# Re-expressing wild-type COX4I1 in COX4I1-knockout human MOLM-13 leukemia cells: mitochondrial fraction proteome

COX4I1 is a nuclear-encoded subunit of cytochrome c oxidase (Complex IV), needed for the complex to assemble. MOLM-13 acute myeloid leukemia cells lacking COX4I1 were given either a guide-resistant wild-type COX4I1 cDNA or an empty vector. Crude mitochondrial fractions were then compared.

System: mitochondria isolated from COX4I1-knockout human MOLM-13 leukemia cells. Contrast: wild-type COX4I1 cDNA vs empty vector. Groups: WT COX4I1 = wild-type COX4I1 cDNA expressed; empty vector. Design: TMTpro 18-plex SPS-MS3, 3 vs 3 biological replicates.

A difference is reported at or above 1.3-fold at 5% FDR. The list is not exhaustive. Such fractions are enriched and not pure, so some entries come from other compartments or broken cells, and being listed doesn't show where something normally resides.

Of 2100 proteins tested, 165 were higher and 103 lower in “WT COX4I1” than in “empty vector”.

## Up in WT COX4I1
COX5A (Cytochrome c oxidase subunit 5A, mitochondrial): 6.4-fold; COX4I1 (Cytochrome c oxidase subunit 4 isoform 1, mitochondrial): 5.5-fold; MT-CO2 (Cytochrome c oxidase subunit 2): 4.4-fold; NDUFA4 (Cytochrome c oxidase subunit NDUFA4): 4.4-fold; COX6C (Cytochrome c oxidase subunit 6C): 4-fold; COX6B1 (Cytochrome c oxidase subunit 6B1): 3.6-fold; COX7C (Cytochrome c oxidase subunit 7C, mitochondrial): 3-fold; S100A9 (Protein S100-A9): 2.9-fold.
ITGAM (Integrin alpha-M): 2.8-fold; COX7A2 (Cytochrome c oxidase subunit 7A2, mitochondrial): 2.7-fold; COX5B (Cytochrome c oxidase subunit 5B, mitochondrial): 2.6-fold; MYOF (Myoferlin): 2.6-fold; SAFB2 (Scaffold attachment factor B2): 2.5-fold; CPVL (Probable serine carboxypeptidase CPVL): 2.4-fold; HMGN2 (Non-histone chromosomal protein HMG-17): 2.3-fold; HK1 (Hexokinase-1): 2.1-fold.
NCF1B (Putative neutrophil cytosol factor 1B): 2.1-fold; LMNA (Prelamin-A/C): 2-fold; MKI67 (Proliferation marker protein Ki-67): 2-fold; HMGA1 (High mobility group protein HMG-I/HMG-Y): 1.9-fold; DAP (Death-associated protein 1): 1.9-fold; LMNB1 (Lamin-B1): 1.9-fold; PIK3AP1 (Phosphoinositide 3-kinase adapter protein 1): 1.9-fold; TPP1 (Tripeptidyl-peptidase 1): 1.8-fold.
CD74 (HLA class II histocompatibility antigen gamma chain): 1.8-fold; H2BC13 (Histone H2B type 1-L): 1.8-fold; RPS21 (Small ribosomal subunit protein eS21): 1.8-fold; GGT2P (Inactive glutathione hydrolase 2): 1.8-fold; IL4I1 (L-amino-acid oxidase): 1.8-fold; UHRF1 (E3 ubiquitin-protein ligase UHRF1): 1.8-fold; NT5DC2 (5'-nucleotidase domain-containing protein 2): 1.8-fold; RPS28 (Small ribosomal subunit protein eS28): 1.8-fold.
CEBPA (CCAAT/enhancer-binding protein alpha): 1.8-fold; SAMHD1 (Deoxynucleoside triphosphate triphosphohydrolase SAMHD1): 1.8-fold; CTSZ (Cathepsin Z): 1.7-fold; GRN (Progranulin): 1.7-fold; ADA2 (Adenosine deaminase 2): 1.7-fold; H2BC21 (Histone H2B type 2-E): 1.7-fold; DPP7 (Dipeptidyl peptidase 2): 1.7-fold; ITGB2 (Integrin beta-2): 1.7-fold.
MRC2 (C-type mannose receptor 2): 1.7-fold; RPS10 (Small ribosomal subunit protein eS10): 1.7-fold; PLXDC2 (Plexin domain-containing protein 2): 1.7-fold; UNC13D (Protein unc-13 homolog D): 1.7-fold; H2AZ2 (Histone H2A.V): 1.7-fold; HMGB2 (High mobility group protein B2): 1.7-fold; H1-3 (Histone H1.3): 1.7-fold; SMARCC1 (SWI/SNF complex subunit SMARCC1): 1.7-fold.
RBMX (RNA-binding motif protein, X chromosome): 1.7-fold; SLC16A3 (Monocarboxylate transporter 4): 1.7-fold; PRDX2 (Peroxiredoxin-2): 1.6-fold; ATP2A3 (Sarcoplasmic/endoplasmic reticulum calcium ATPase 3): 1.6-fold; CTSB (Cathepsin B): 1.6-fold; H1-2 (Histone H1.2): 1.6-fold; FUS (RNA-binding protein FUS): 1.6-fold; ALYREF (THO complex subunit 4): 1.6-fold.
TMA7 (Translation machinery-associated protein 7): 1.6-fold; APOBR (Apolipoprotein B receptor): 1.6-fold; CD180 (CD180 antigen): 1.6-fold; TRIR (Telomerase RNA component interacting RNase): 1.6-fold; BCLAF1 (Bcl-2-associated transcription factor 1): 1.6-fold; SFPQ (Splicing factor, proline- and glutamine-rich): 1.6-fold; BAZ1B (Tyrosine-protein kinase BAZ1B): 1.6-fold; ITGAL (Integrin alpha-L): 1.6-fold.
NUP210 (Nuclear pore membrane glycoprotein 210): 1.6-fold; H4C1 (Histone H4): 1.6-fold; THBD (Thrombomodulin): 1.5-fold; SUN2 (SUN domain-containing protein 2): 1.5-fold; H1-5 (Histone H1.5): 1.5-fold; DNMT1 (DNA (cytosine-5)-methyltransferase 1): 1.5-fold; LSM14A (Protein LSM14 homolog A): 1.5-fold; TGFB1 (Transforming growth factor beta-1 proprotein): 1.5-fold.
HMGN1 (Non-histone chromosomal protein HMG-14): 1.5-fold; BST2 (Bone marrow stromal antigen 2): 1.5-fold; SF3B5 (Splicing factor 3B subunit 5): 1.5-fold; SAFB (Scaffold attachment factor B1): 1.5-fold; RPF2 (Ribosome production factor 2 homolog): 1.5-fold; GLG1 (Golgi apparatus protein 1): 1.5-fold; H3-3A (Histone H3.3): 1.5-fold; COX7A2L (Cytochrome c oxidase subunit 7A2-like, mitochondrial): 1.5-fold.
PGAM5 (Serine/threonine-protein phosphatase PGAM5, mitochondrial): 1.5-fold; CD63 (CD63 antigen): 1.5-fold; SNRPG (Small nuclear ribonucleoprotein G): 1.5-fold; ANXA2 (Annexin A2): 1.5-fold; FAM20C (Extracellular serine/threonine protein kinase FAM20C): 1.5-fold; PARP1 (Poly [ADP-ribose] polymerase 1): 1.5-fold; RPS17 (Small ribosomal subunit protein eS17): 1.5-fold; MTA1 (Metastasis-associated protein MTA1): 1.5-fold.
TMPO (Lamina-associated polypeptide 2, isoforms beta/gamma): 1.5-fold; SMARCA5 (SWI/SNF-related matrix-associated actin-dependent regulator of chromatin subfamily A member 5): 1.5-fold; FIS1 (Mitochondrial fission 1 protein): 1.5-fold; RBM25 (RNA-binding protein 25): 1.5-fold; NCAM1 (Neural cell adhesion molecule 1): 1.5-fold; RPL37 (Large ribosomal subunit protein eL37): 1.4-fold; H1-4 (Histone H1.4): 1.4-fold; ITPR1 (Inositol 1,4,5-trisphosphate-gated calcium channel ITPR1): 1.4-fold.
VSIR (V-type immunoglobulin domain-containing suppressor of T-cell activation): 1.4-fold; RPS19 (Small ribosomal subunit protein eS19): 1.4-fold; MAN2B1 (Lysosomal alpha-mannosidase): 1.4-fold; LPCAT1 (Lysophosphatidylcholine acyltransferase 1): 1.4-fold; AHNAK (Neuroblast differentiation-associated protein AHNAK): 1.4-fold; RPS20 (Small ribosomal subunit protein uS10): 1.4-fold; SUMO2 (Small ubiquitin-related modifier 2): 1.4-fold; MACROH2A1 (Core histone macro-H2A.1): 1.4-fold.
CHD4 (Chromodomain-helicase-DNA-binding protein 4): 1.4-fold; SF3B2 (Splicing factor 3B subunit 2): 1.4-fold; BRI3BP (BRI3-binding protein): 1.4-fold; RPS7 (Small ribosomal subunit protein eS7): 1.4-fold; PRDX1 (Peroxiredoxin-1): 1.4-fold; UBE2I (SUMO-conjugating enzyme UBC9): 1.4-fold; RPS27A (Ubiquitin-ribosomal protein eS31 fusion protein): 1.4-fold; THRAP3 (Thyroid hormone receptor-associated protein 3): 1.4-fold.
RNASE2 (Non-secretory ribonuclease): 1.4-fold; TRIP12 (E3 ubiquitin-protein ligase TRIP12): 1.4-fold; HMGB1 (High mobility group protein B1): 1.4-fold; SLC1A5 (Neutral amino acid transporter B(0)): 1.4-fold; RNASET2 (Ribonuclease T2): 1.4-fold; RPL8 (Large ribosomal subunit protein uL2): 1.4-fold; RALB (Ras-related protein Ral-B): 1.4-fold; TAF15 (TATA-binding protein-associated factor 2N): 1.4-fold.
SH3BGRL3 (SH3 domain-binding glutamic acid-rich-like protein 3): 1.4-fold; PRPF40A (Pre-mRNA-processing factor 40 homolog A): 1.4-fold; SF3A1 (Splicing factor 3A subunit 1): 1.4-fold; LYZ (Lysozyme C): 1.4-fold; RBBP4 (Histone-binding protein RBBP4): 1.4-fold; DEK (Protein DEK): 1.4-fold; HEXB (Beta-hexosaminidase subunit beta): 1.4-fold; SDHA (Succinate dehydrogenase [ubiquinone] flavoprotein subunit, mitochondrial): 1.4-fold.
STAG2 (Cohesin subunit SA-2): 1.4-fold; EZR (Ezrin): 1.4-fold; KHDRBS1 (KH domain-containing, RNA-binding, signal transduction-associated protein 1): 1.4-fold; ARPC3 (Actin-related protein 2/3 complex subunit 3): 1.4-fold; DACH1 (Dachshund homolog 1): 1.4-fold; LAMP1 (Lysosome-associated membrane glycoprotein 1): 1.3-fold; SLC38A10 (Solute carrier family 38 member 10): 1.3-fold; TOP2A (DNA topoisomerase 2-alpha): 1.3-fold.
ADAM10 (Disintegrin and metalloproteinase domain-containing protein 10): 1.3-fold; H2BC18 (Histone H2B type 2-F): 1.3-fold; SMARCD2 (SWI/SNF-related matrix-associated actin-dependent regulator of chromatin subfamily D member 2): 1.3-fold; EIF4B (Eukaryotic translation initiation factor 4B): 1.3-fold; IL17RA (Interleukin-17 receptor A): 1.3-fold; LGALS3 (Galectin-3): 1.3-fold; FADS2 (Acyl-CoA 6-desaturase): 1.3-fold; NPM1 (Nucleophosmin): 1.3-fold.
RAP1B (Ras-related protein Rap-1b): 1.3-fold; FKBP15 (FK506-binding protein 15): 1.3-fold; HDGF (Hepatoma-derived growth factor): 1.3-fold; AGPAT5 (1-acyl-sn-glycerol-3-phosphate acyltransferase epsilon): 1.3-fold; SMC1A (Structural maintenance of chromosomes protein 1A): 1.3-fold; ATP2A2 (Sarcoplasmic/endoplasmic reticulum calcium ATPase 2): 1.3-fold; RER1 (Protein RER1): 1.3-fold; MGAT1 (Alpha-1,3-mannosyl-glycoprotein 2-beta-N-acetylglucosaminyltransferase): 1.3-fold.
LMAN2 (Vesicular integral-membrane protein VIP36): 1.3-fold; SMARCA4 (SWI/SNF-related matrix-associated actin-dependent regulator of chromatin subfamily A member 4): 1.3-fold; EVI2A (Protein EVI2A): 1.3-fold; TST (Thiosulfate sulfurtransferase): 1.3-fold; IRF2BP2 (Interferon regulatory factor 2-binding protein 2): 1.3-fold; RPSA (Small ribosomal subunit protein uS2): 1.3-fold; VIM (Vimentin): 1.3-fold; PCNT (Pericentrin): 1.3-fold.
TMSB4X (Thymosin beta-4): 1.3-fold; RPL36A (Large ribosomal subunit protein eL42): 1.3-fold; RPS12 (Small ribosomal subunit protein eS12): 1.3-fold; GTF2I (General transcription factor II-I): 1.3-fold; HLA-A (HLA class I histocompatibility antigen, A alpha chain): 1.3-fold.

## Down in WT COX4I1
GATM (Glycine amidinotransferase, mitochondrial): 4-fold; MPO (Myeloperoxidase): 2.2-fold; BASP1 (Brain acid soluble protein 1): 1.8-fold; EIF5 (Eukaryotic translation initiation factor 5): 1.8-fold; GSTP1 (Glutathione S-transferase P): 1.7-fold; HACL1 (2-hydroxyacyl-CoA lyase 1): 1.7-fold; NAXE (NAD(P)H-hydrate epimerase): 1.7-fold; FKBP5 (Peptidyl-prolyl cis-trans isomerase FKBP5): 1.7-fold; TIMMDC1 (Complex I assembly factor TIMMDC1, mitochondrial): 1.6-fold; ARRB1 (Beta-arrestin-1): 1.6-fold; PRSS57 (Serine protease 57): 1.6-fold; ABCF3 (ATP-binding cassette sub-family F member 3): 1.6-fold; MTFP1 (Mitochondrial fission process protein 1): 1.6-fold; FAM162A (Protein FAM162A): 1.6-fold; ANXA6 (Annexin A6): 1.6-fold; IARS1 (Isoleucine--tRNA ligase, cytoplasmic): 1.6-fold; HSPB1 (Heat shock protein beta-1): 1.5-fold; SLC25A11 (Mitochondrial 2-oxoglutarate/malate carrier protein): 1.5-fold; ACOX3 (Peroxisomal acyl-coenzyme A oxidase 3): 1.5-fold; LARS1 (Leucine--tRNA ligase, cytoplasmic): 1.5-fold; PPA1 (Inorganic pyrophosphatase): 1.5-fold; TBRG4 (FAST kinase domain-containing protein 4): 1.5-fold; CLIC4 (Chloride intracellular channel protein 4): 1.5-fold; IMPDH1 (Inosine-5'-monophosphate dehydrogenase 1): 1.5-fold.
SEC61G (Protein transport protein Sec61 subunit gamma): 1.5-fold; SLC25A15 (Mitochondrial ornithine transporter 1): 1.5-fold; ATG3 (Ubiquitin-like-conjugating enzyme ATG3): 1.5-fold; GHITM (Growth hormone-inducible transmembrane protein): 1.5-fold; KARS1 (Lysine--tRNA ligase): 1.5-fold; CTSG (Cathepsin G): 1.5-fold; ANXA11 (Annexin A11): 1.5-fold; EIF4A2 (Eukaryotic initiation factor 4A-II): 1.5-fold; ANXA7 (Annexin A7): 1.5-fold; LYPLAL1 (Lysophospholipase-like protein 1): 1.4-fold; CISD1 (CDGSH iron-sulfur domain-containing protein 1): 1.4-fold; SLC25A19 (Mitochondrial thiamine pyrophosphate carrier): 1.4-fold; ABHD14B (Putative protein-lysine deacylase ABHD14B): 1.4-fold; ARHGDIB (Rho GDP-dissociation inhibitor 2): 1.4-fold; AZU1 (Azurocidin): 1.4-fold; SFXN3 (Sideroflexin-3): 1.4-fold; LETMD1 (LETM1 domain-containing protein 1): 1.4-fold; SSB (Lupus La protein): 1.4-fold; SFXN4 (Sideroflexin-4): 1.4-fold; GLO1 (Lactoylglutathione lyase): 1.4-fold; NIPSNAP3A (Protein NipSnap homolog 3A): 1.4-fold; OPA1 (Dynamin-like GTPase OPA1, mitochondrial): 1.4-fold; SRRM1 (Serine/arginine repetitive matrix protein 1): 1.4-fold; PGAM1 (Phosphoglycerate mutase 1): 1.4-fold.
VAMP7 (Vesicle-associated membrane protein 7): 1.4-fold; PREP (Prolyl endopeptidase): 1.4-fold; ANXA4 (Annexin A4): 1.4-fold; DHCR7 (7-dehydrocholesterol reductase): 1.4-fold; IMPDH2 (Inosine-5'-monophosphate dehydrogenase 2): 1.4-fold; HNRNPUL2 (Heterogeneous nuclear ribonucleoprotein U-like protein 2): 1.4-fold; FAF2 (FAS-associated factor 2): 1.4-fold; PRDX6 (Peroxiredoxin-6): 1.4-fold; PHGDH (D-3-phosphoglycerate dehydrogenase): 1.4-fold; MFAP4 (Microfibril-associated glycoprotein 4): 1.4-fold; ARAF (Serine/threonine-protein kinase A-Raf): 1.4-fold; ANP32A (Acidic leucine-rich nuclear phosphoprotein 32 family member A): 1.4-fold; TEFM (Transcription elongation factor, mitochondrial): 1.4-fold; GALK1 (Galactokinase): 1.4-fold; COQ8A (Atypical kinase COQ8A, mitochondrial): 1.4-fold; MT-ND1 (NADH-ubiquinone oxidoreductase chain 1): 1.4-fold; USP5 (Ubiquitin carboxyl-terminal hydrolase 5): 1.4-fold; XPOT (Exportin-T): 1.4-fold; NARS1 (Asparagine--tRNA ligase, cytoplasmic): 1.4-fold; AARS1 (Alanine--tRNA ligase, cytoplasmic): 1.4-fold; HDHD5 (Haloacid dehalogenase-like hydrolase domain-containing 5): 1.3-fold; SLC25A10 (Mitochondrial dicarboxylate carrier): 1.3-fold; PFKL (ATP-dependent 6-phosphofructokinase, liver type): 1.3-fold; ERMP1 (Endoplasmic reticulum metallopeptidase 1): 1.3-fold.
IGF2BP2 (Insulin-like growth factor 2 mRNA-binding protein 2): 1.3-fold; TTLL12 (Tubulin--tyrosine ligase-like protein 12): 1.3-fold; ARL1 (ADP-ribosylation factor-like protein 1): 1.3-fold; CRYZ (Quinone oxidoreductase): 1.3-fold; GNPAT (Dihydroxyacetone phosphate acyltransferase): 1.3-fold; BOLA2 (BolA-like protein 2): 1.3-fold; FKBP4 (Peptidyl-prolyl cis-trans isomerase FKBP4): 1.3-fold; PDK1 ([Pyruvate dehydrogenase (acetyl-transferring)] kinase isozyme 1, mitochondrial): 1.3-fold; NIT2 (Omega-amidase NIT2): 1.3-fold; PSMD3 (26S proteasome non-ATPase regulatory subunit 3): 1.3-fold; PPIP5K2 (Inositol hexakisphosphate and diphosphoinositol-pentakisphosphate kinase 2): 1.3-fold; PCK2 (Phosphoenolpyruvate carboxykinase [GTP], mitochondrial): 1.3-fold; P4HB (Protein disulfide-isomerase): 1.3-fold; DECR2 (Peroxisomal 2,4-dienoyl-CoA reductase [(3E)-enoyl-CoA-producing]): 1.3-fold; RHEB (GTP-binding protein Rheb): 1.3-fold; GK (Glycerol kinase): 1.3-fold; FARSA (Phenylalanine--tRNA ligase alpha subunit): 1.3-fold; CCT3 (T-complex protein 1 subunit gamma): 1.3-fold; ATIC (Bifunctional purine biosynthesis protein ATIC): 1.3-fold; UPF1 (Regulator of nonsense transcripts 1): 1.3-fold; NIPA2 (Magnesium transporter NIPA2): 1.3-fold; CCT8 (T-complex protein 1 subunit theta): 1.3-fold; PRMT5 (Protein arginine N-methyltransferase 5): 1.3-fold; METTL13 (eEF1A lysine and N-terminal methyltransferase): 1.3-fold.
WDFY1 (WD repeat and FYVE domain-containing protein 1): 1.3-fold; YWHAE (14-3-3 protein epsilon): 1.3-fold; PYCR1 (Pyrroline-5-carboxylate reductase 1, mitochondrial): 1.3-fold; TMEM70 (Transmembrane protein 70, mitochondrial): 1.3-fold; COX15 (Heme A synthase COX15): 1.3-fold; SUPV3L1 (ATP-dependent RNA helicase SUPV3L1, mitochondrial): 1.3-fold; ZFPL1 (Zinc finger protein-like 1): 1.3-fold.

Complex IV subunits rise most strongly with the rescue: COX5A, COX4I1, MT-CO2, NDUFA4, COX6C, COX6B1, COX7C, COX7A2 and COX5B. Several myeloid and proliferation-related proteins also shift, with S100A9, integrin alpha-M (ITGAM), CD74 and Ki-67 up and myeloperoxidase down. These shifts may reflect a change in the growth or differentiation state of the rescued cell population rather than direct effects of Complex IV.